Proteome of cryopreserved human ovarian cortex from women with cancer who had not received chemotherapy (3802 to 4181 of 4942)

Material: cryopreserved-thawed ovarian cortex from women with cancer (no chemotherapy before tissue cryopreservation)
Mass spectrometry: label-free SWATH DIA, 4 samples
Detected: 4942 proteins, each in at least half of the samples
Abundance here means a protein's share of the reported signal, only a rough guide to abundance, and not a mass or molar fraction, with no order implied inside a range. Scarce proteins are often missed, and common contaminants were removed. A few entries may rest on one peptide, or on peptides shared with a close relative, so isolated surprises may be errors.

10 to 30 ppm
gene name	description
ABCB8	Mitochondrial potassium channel ATP-binding subunit
ABCC1	Multidrug resistance-associated protein 1
ABCC4	ATP-binding cassette sub-family C member 4
ABCD3	ATP-binding cassette sub-family D member 3
ABCF3	ATP-binding cassette sub-family F member 3
ABHD11	sn-1-specific diacylglycerol lipase ABHD11
ABRACL	Costars family protein ABRACL
ABRAXAS2	BRISC complex subunit Abraxas 2
ACSL4	Long-chain-fatty-acid--CoA ligase 4
ACSS2	Acetyl-coenzyme A synthetase, cytoplasmic
ACTR5	Actin-related protein 5
ACY1	Aminoacylase-1
ADGRE5	Adhesion G protein-coupled receptor E5
AFG2A	ATPase family gene 2 protein homolog A
AGPAT3	1-acyl-sn-glycerol-3-phosphate acyltransferase gamma
AHDC1	Transcription factor Gibbin
AHNAK2	Protein AHNAK2
AK4	Adenylate kinase 4, mitochondrial
AKT1	RAC-alpha serine/threonine-protein kinase
AKT1S1	Proline-rich AKT1 substrate 1
AKT3	RAC-gamma serine/threonine-protein kinase
ALDH1L2	10-formyltetrahydrofolate dehydrogenase
ANKMY2	Ankyrin repeat and MYND domain-containing protein 2
ANXA3	Annexin A3
ARHGEF2	Rho guanine nucleotide exchange factor 2
ARMCX3	Armadillo repeat-containing X-linked protein 3
ARMH3	Armadillo-like helical domain-containing protein 3
ARMT1	Damage-control phosphatase ARMT1
ASCC3	Activating signal cointegrator 1 complex subunit 3
ASPSCR1	Tether containing UBX domain for GLUT4
ATF2	Cyclic AMP-dependent transcription factor ATF-2
ATP2C1	Calcium-transporting ATPase
ATP6AP2	Renin receptor
ATP6V1D	V-type proton ATPase subunit D
AUP1	Lipid droplet-regulating VLDL assembly factor AUP1
BAD	Bcl2-associated agonist of cell death
BAG1	BAG family molecular chaperone regulator 1
BAZ1A	Bromodomain adjacent to zinc finger domain protein 1A
BET1	BET1 homolog
BLOC1S1	Biogenesis of lysosome-related organelles complex 1 subunit 1
BLOC1S3	Biogenesis of lysosome-related organelles complex 1 subunit 3
BMS1	Ribosome biogenesis protein BMS1 homolog
BNIP1	Vesicle transport protein SEC20
BOD1L1	Biorientation of chromosomes in cell division protein 1-like 1
BPNT2	Golgi-resident adenosine 3',5'-bisphosphate 3'-phosphatase
BRD1	Bromodomain-containing protein 1
BRD2	Bromodomain-containing protein 2
BTN3A3	Butyrophilin subfamily 3 member A3
BZW2	eIF5-mimic protein 1
C19orf25	UPF0449 protein C19orf25
C1QTNF3	Complement C1q tumor necrosis factor-related protein 3
C6orf89	Bombesin receptor-activated protein C6orf89
CAAP1	Caspase activity and apoptosis inhibitor 1
CAMK2G	calcium/calmodulin-dependent protein kinase
CAMLG	Guided entry of tail-anchored proteins factor CAMLG
CARD19	Caspase recruitment domain-containing protein 19
CARMIL1	F-actin-uncapping protein LRRC16A
CARS2	Probable cysteine--tRNA ligase, mitochondrial
CCDC91	Coiled-coil domain-containing protein 91
CCNY	Cyclin-Y
CD99L2	CD99 antigen-like protein 2
CDC16	Cell division cycle protein 16 homolog
CDK2	Cyclin-dependent kinase 2
CDK9	Cyclin-dependent kinase 9
CHCHD4	Mitochondrial intermembrane space import and assembly protein 40
CHD2	Chromodomain-helicase-DNA-binding protein 2
CIAO3	Cytosolic iron-sulfur assembly component 3
CLASP1	CLIP-associating protein 1
CLEC11A	C-type lectin domain family 11 member A
CLN5	Bis(monoacylglycero)phosphate synthase CLN5
CLPB	Mitochondrial disaggregase
CMC1	COX assembly mitochondrial protein homolog
CMC4	Cx9C motif-containing protein 4
CMSS1	Protein CMSS1
CNIH4	Protein cornichon homolog 4
CNNM3	Metal transporter CNNM3
CNOT10	CCR4-NOT transcription complex subunit 10
CNOT2	CCR4-NOT transcription complex subunit 2
CNOT4	CCR4-NOT transcription complex subunit 4
CNOT9	CCR4-NOT transcription complex subunit 9
COA4	Cytochrome c oxidase assembly factor 4 homolog, mitochondrial
COG4	Conserved oligomeric Golgi complex subunit 4
COPS7B	COP9 signalosome complex subunit 7b
COQ6	Ubiquinone biosynthesis monooxygenase COQ6, mitochondrial
COX20	Cytochrome c oxidase assembly protein COX20, mitochondrial
COX7A2L	Cytochrome c oxidase subunit 7A2-like, mitochondrial
CPS1	Carbamoyl-phosphate synthase [ammonia], mitochondrial
CRTC3	CREB-regulated transcription coactivator 3
CSNK1D	Casein kinase I isoform delta
CTIF	CBP80/20-dependent translation initiation factor
CUL9	Cullin-9
CWC27	Spliceosome-associated protein CWC27 homolog
DAB2IP	Disabled homolog 2-interacting protein
DAPK3	Death-associated protein kinase 3
DBR1	Lariat debranching enzyme
DCTN6	Dynactin subunit 6
DDA1	DET1- and DDB1-associated protein 1
DDX50	ATP-dependent RNA helicase DDX50
DENND2B	DENN domain-containing protein 2B
DEPTOR	DEP domain-containing mTOR-interacting protein
DIP2A	Disco-interacting protein 2 homolog A
DLG3	Discs, large homolog 3 (Neuroendocrine-dlg, Drosophila), isoform CRA_b
DLGAP4	Disks large-associated protein 4
DNAJB2	DnaJ homolog subfamily B member 2
DNAJB6	DnaJ homolog subfamily B member 6
DNAJC7	DnaJ homolog subfamily C member 7
DUS4L-BCAP29	DUS4L-BCAP29 readthrough
DUSP23	Dual specificity protein phosphatase 23
DUSP3	Dual specificity protein phosphatase 3
E2F4	Transcription factor E2F4
EHBP1L1	EH domain-binding protein 1-like protein 1
EHMT2	Histone-lysine N-methyltransferase EHMT2
ELMOD2	ELMO domain-containing protein 2
EMC7	Endoplasmic reticulum membrane protein complex subunit 7
EP300	Histone acetyltransferase p300
EPHB4	Ephrin type-B receptor 4
ERI1	3'-5' exoribonuclease 1
F10	Coagulation factor X
FADD	FAS-associated death domain protein
FAM136A	Protein FAM136A
FAM50A	Protein FAM50A
FAM83B	Protein FAM83B
FBXO21	F-box only protein 21
FBXO3	F-box only protein 3
FOCAD	Focadhesin
FPGS	Folylpolyglutamate synthase, mitochondrial
FTL	Ferritin light chain
FUCA2	Plasma alpha-L-fucosidase
GAK	Cyclin-G-associated kinase
GALNT10	Polypeptide N-acetylgalactosaminyltransferase 10
GAMT	Guanidinoacetate N-methyltransferase
GAPVD1	GTPase-activating protein and VPS9 domain-containing protein 1
GDAP1	Ganglioside-induced differentiation-associated protein 1
GDAP2	Ganglioside-induced differentiation-associated protein 2
GGPS1	Geranylgeranyl pyrophosphate synthase
GID8	Glucose-induced degradation protein 8 homolog
GLE1	mRNA export factor GLE1
GMPPA	Mannose-1-phosphate guanylyltransferase regulatory subunit alpha
GNA15	Guanine nucleotide-binding protein subunit alpha-15
GNE	Bifunctional UDP-N-acetylglucosamine 2-epimerase/N-acetylmannosamine kinase
GOLPH3	Golgi phosphoprotein 3
GON7	EKC/KEOPS complex subunit GON7
GPALPP1	GPALPP motifs-containing protein 1
GRAMD4	GRAM domain-containing protein 4
GRN	Progranulin
GSDMD	Gasdermin domain containing 1, isoform CRA_d
GSDME	Gasdermin-E
GTF2B	Transcription initiation factor IIB
GTF2F1	General transcription factor IIF subunit 1
GTF2F2	General transcription factor IIF subunit 2
GTF3C2	General transcription factor 3C polypeptide 2
HECTD1	E3 ubiquitin-protein ligase HECTD1
HGH1	Protein HGH1 homolog
HMGN2	Non-histone chromosomal protein HMG-17
HRAS	GTPase HRas
HS2ST1	Heparan sulfate 2-O-sulfotransferase 1
HSPA14	Heat shock 70 kDa protein 14
IBA57	Iron-sulfur cluster assembly factor IBA57, mitochondrial
IFIT5	Interferon-induced protein with tetratricopeptide repeats 5
IFT22	Intraflagellar transport protein 22 homolog
IFT25	Intraflagellar transport protein 25 homolog
IGBP1	Immunoglobulin-binding protein 1
IGFBP2	Insulin-like growth factor-binding protein 2
IGFBP3	Insulin-like growth factor-binding protein 3
IKBIP	Inhibitor of nuclear factor kappa-B kinase-interacting protein
INIP	SOSS complex subunit C
INPP4B	Inositol polyphosphate 4-phosphatase type II
INPP5A	Inositol polyphosphate-5-phosphatase A
INPPL1	Phosphatidylinositol 3,4,5-trisphosphate 5-phosphatase 2
INTS7	Integrator complex subunit 7
ISCA2	Iron-sulfur cluster assembly 2 homolog, mitochondrial
ITM2B	Integral membrane protein 2B
JCAD	Junctional cadherin 5-associated protein
KIFBP	KIF-binding protein
KLHL22	Kelch-like protein 22
KPNA1	Importin subunit alpha-5
LARS2	Leucine--tRNA ligase, mitochondrial
LDB1	LIM domain-binding protein 1
LDHD	Probable D-lactate dehydrogenase, mitochondrial
LGMN	Legumain
LIN7A	Protein lin-7 homolog A
LSM12	Protein LSM12
LUC7L	Putative RNA-binding protein Luc7-like 1
MAN2B2	Epididymis-specific alpha-mannosidase
MAN2C1	Alpha-mannosidase 2C1
MAP2	Microtubule-associated protein 2
MAP2K4	Dual specificity mitogen-activated protein kinase kinase 4
MAP4K5	Mitogen-activated protein kinase kinase kinase kinase 5
MAP7D1	MAP7 domain-containing protein 1
MAPKAPK2	MAP kinase-activated protein kinase 2
MARK2	non-specific serine/threonine protein kinase
MAX	Protein max
MBD2	Methyl-CpG-binding domain protein 2
MCEE	Methylmalonyl-CoA epimerase, mitochondrial
MDC1	Mediator of DNA damage checkpoint protein 1
MDP1	Magnesium-dependent phosphatase 1
MED17	Mediator of RNA polymerase II transcription subunit 17
MED18	Mediator of RNA polymerase II transcription subunit 18
MEN1	Menin
MIA3	Transport and Golgi organization protein 1 homolog
MICU1	Calcium uptake protein 1, mitochondrial
MIER1	Mesoderm induction early response protein 1
MLF2	Myeloid leukemia factor 2
MLST8	Target of rapamycin complex subunit LST8
MLYCD	Malonyl-CoA decarboxylase, mitochondrial
MMP15	Matrix metalloproteinase-15
MMS19	MMS19 nucleotide excision repair protein homolog
MORC2	ATPase MORC2
MOSPD2	Motile sperm domain-containing protein 2
MPHOSPH8	M-phase phosphoprotein 8
MPP1	55 kDa erythrocyte membrane protein
MRPL15	Large ribosomal subunit protein uL15m
MRPL38	Large ribosomal subunit protein mL38
MRPL39	Large ribosomal subunit protein mL39
MRPL40	Large ribosomal subunit protein mL40
MRPL41	Large ribosomal subunit protein mL41
MRPL44	Large ribosomal subunit protein mL44
MRPL54	Large ribosomal subunit protein mL54
MRPL58	Large ribosomal subunit protein mL62
MRPS34	28S ribosomal protein S34, mitochondrial
MRPS35	Small ribosomal subunit protein mS35
MTFR1L	Mitochondrial fission regulator 1-like
MTMR12	Myotubularin-related protein 12
MVD	Diphosphomevalonate decarboxylase
MZT2B	Mitotic-spindle organizing protein 2B
NABP2	SOSS complex subunit B1
NADSYN1	Glutamine-dependent NAD(+) synthetase
NDUFA3	NADH dehydrogenase [ubiquinone] 1 alpha subcomplex subunit 3
NDUFV3	NADH dehydrogenase [ubiquinone] flavoprotein 3, mitochondrial
NECAP1	Adaptin ear-binding coat-associated protein 1
NEMF	Ribosome quality control complex subunit NEMF
NFKB2	Nuclear factor NF-kappa-B p100 subunit
NISCH	Nischarin
NMI	N-myc-interactor
NOB1	RNA-binding protein NOB1
NOL11	Nucleolar protein 11
NOL6	Nucleolar protein 6
NOL9	Polynucleotide 5'-hydroxyl-kinase NOL9
NSUN5	28S rRNA (cytosine-C(5))-methyltransferase
NUBPL	Iron-sulfur cluster transfer protein NUBPL
NUP42	Nucleoporin NUP42
OLFML2A	Olfactomedin-like protein 2A
OTUD7B	OTU domain-containing protein 7B
PACS2	Phosphofurin acidic cluster sorting protein 2
PAK3	Serine/threonine-protein kinase PAK 3
PARN	Poly(A)-specific ribonuclease PARN
PCM1	Pericentriolar material 1 protein
PDCL3	Phosducin-like protein 3
PDXP	Chronophin
PEX5	Peroxisomal targeting signal 1 receptor
PFKFB2	6-phosphofructo-2-kinase/fructose-2,6-bisphosphatase 2
PHC2	Polyhomeotic-like protein 2
PI4K2A	Phosphatidylinositol 4-kinase type 2-alpha
PIK3C3	Phosphatidylinositol 3-kinase catalytic subunit type 3
PISD	Phosphatidylserine decarboxylase proenzyme, mitochondrial
PKN1	Serine/threonine-protein kinase N1
PNO1	RNA-binding protein PNO1
PNPLA6	Patatin-like phospholipase domain-containing protein 6
PODXL	Podocalyxin
POLR1B	DNA-directed RNA polymerase I subunit RPA2
POLR3C	DNA-directed RNA polymerase III subunit RPC3
PPIP5K2	Inositol hexakisphosphate and diphosphoinositol-pentakisphosphate kinase 2
PPP4R2	Serine/threonine-protein phosphatase 4 regulatory subunit 2
PPP6R3	Serine/threonine-protein phosphatase 6 regulatory subunit 3
PRKD2	Serine/threonine-protein kinase D2
PRPF39	Pre-mRNA-processing factor 39
PRXL2B	Prostamide/prostaglandin F synthase
PSMG1	Proteasome assembly chaperone 1
PSMG2	Proteasome assembly chaperone 2
PTGR3	Prostaglandin reductase 3
PTPRK	protein-tyrosine-phosphatase
PXN	Paxillin
RAB30	Ras-related protein Rab-30
RAB3GAP1	Rab3 GTPase-activating protein catalytic subunit
RAB4B	Ras-related protein Rab-4B
RABEP2	Rab GTPase-binding effector protein 2
RABGEF1	Rab5 GDP/GTP exchange factor
RAF1	RAF proto-oncogene serine/threonine-protein kinase
RALGAPB	Ral GTPase-activating protein subunit beta
RBKS	Ribokinase
RBM5	RNA-binding protein 5
REL	Proto-oncogene c-Rel
RNASEH2A	Ribonuclease H2 subunit A
RNASEH2C	Ribonuclease H2 subunit C
RNF214	RING finger protein 214
ROR2	Tyrosine-protein kinase transmembrane receptor ROR2
RPIA	Ribose-5-phosphate isomerase
RPL7L1	Ribosomal protein uL30-like
RPP25	Ribonuclease P protein subunit p25
RPRD2	Regulation of nuclear pre-mRNA domain-containing protein 2
RRP1B	Ribosomal RNA processing protein 1 homolog B
RTF2	Replication termination factor 2
S100A9	Protein S100-A9
SBF2	Myotubularin-related protein 13
SCFD2	Sec1 family domain-containing protein 2
SCLY	Selenocysteine lyase
SDF2L1	Stromal cell-derived factor 2-like protein 1
SEPHS2	Selenide, water dikinase 2
SFSWAP	Splicing factor, suppressor of white-apricot homolog
SH2D4A	SH2 domain-containing protein 4A
SH3BGRL2	SH3 domain-binding glutamic acid-rich-like protein 2
SHTN1	Shootin-1
SIGMAR1	Sigma non-opioid intracellular receptor 1
SLAIN2	SLAIN motif-containing protein 2
SLC26A11	Sodium-independent sulfate anion transporter
SLC2A1	Solute carrier family 2, facilitated glucose transporter member 1
SLC30A7	Zinc transporter 7
SLC35B2	Adenosine 3'-phospho 5'-phosphosulfate transporter 1
SLC4A1AP	Kanadaptin
SMAD2	Mothers against decapentaplegic homolog 2
SMN1	Survival motor neuron protein
SNF8	Vacuolar-sorting protein SNF8
SNTB1	Beta-1-syntrophin
STEAP3	Metalloreductase STEAP3
STRN4	Striatin-4
STX18	Syntaxin-18
STX8	Syntaxin-8
SYAP1	Synapse-associated protein 1
SYNGR2	Synaptogyrin-2
TACC1	Transforming acidic coiled-coil-containing protein 1
TAF10	Transcription initiation factor TFIID subunit 10
TAF2	Transcription initiation factor TFIID subunit 2
TAF6	Transcription initiation factor TFIID subunit 6
TAF7	Transcription initiation factor TFIID subunit 7
TBCC	Tubulin-specific chaperone C
TBCEL	Tubulin-specific chaperone cofactor E-like protein
TCIRG1	V-type proton ATPase 116 kDa subunit a 3
TGOLN2	Trans-Golgi network integral membrane protein 2
THOC7	THO complex subunit 7
THUMPD3	tRNA (guanine(6)-N(2))-methyltransferase THUMP3
TLR3	Toll-like receptor 3
TMEM14C	Transmembrane protein 14C
TMEM167A	Protein kish-A
TMX2	Thioredoxin-related transmembrane protein 2
TOX4	TOX high mobility group box family member 4
TP53BP2	Apoptosis-stimulating of p53 protein 2
TPRKB	EKC/KEOPS complex subunit TPRKB
TRIM24	Transcription intermediary factor 1-alpha
TRIM33	E3 ubiquitin-protein ligase TRIM33
TRIP11	Thyroid receptor-interacting protein 11
TRUB1	Pseudouridylate synthase TRUB1
TSR2	Pre-rRNA-processing protein TSR2 homolog
TTC5	Tetratricopeptide repeat protein 5
UAP1	UDP-N-acetylhexosamine pyrophosphorylase
UBFD1	Ubiquitin domain-containing protein UBFD1
UIMC1	BRCA1-A complex subunit RAP80
UQCC1	Ubiquinol-cytochrome c reductase complex assembly factor 1
UROS	uroporphyrinogen-III synthase
USP40	Ubiquitin carboxyl-terminal hydrolase 40
UTP25	U3 small nucleolar RNA-associated protein 25 homolog
UXT	Protein UXT
VAMP7	Vesicle-associated membrane protein 7
VPS37A	Vacuolar protein sorting-associated protein 37A
VPS39	Vam6/Vps39-like protein
VSNL1	Visinin-like protein 1
VWA1	von Willebrand factor A domain-containing protein 1
VWA5A	von Willebrand factor A domain-containing protein 5A
WAC	WW domain-containing adapter protein with coiled-coil
WASHC3	WASH complex subunit 3
WASHC4	WASH complex subunit 4
WDR20	WD repeat-containing protein 20
WDR24	GATOR2 complex protein WDR24
WDR3	WD repeat-containing protein 3
WDR33	pre-mRNA 3' end processing protein WDR33
WDR45B	WD repeat domain phosphoinositide-interacting protein 3
WDR46	WD repeat-containing protein 46
WIZ	Protein Wiz
WNK1	Serine/threonine-protein kinase WNK1
YARS2	Tyrosine--tRNA ligase, mitochondrial
YIF1A	Protein YIF1A
YIPF4	Protein YIPF4
YTHDF3	YTH domain-containing family protein 3
ZBED5	Zinc finger BED domain-containing protein 5
ZC3H14	Zinc finger CCCH domain-containing protein 14
ZFP36L1	mRNA decay activator protein ZFP36L1
ZFPL1	Zinc finger protein-like 1
ZFX	Zinc finger X-chromosomal protein
ZHX2	Zinc fingers and homeoboxes protein 2
ZNF185	Zinc finger protein 185
ZPR1	Zinc finger protein ZPR1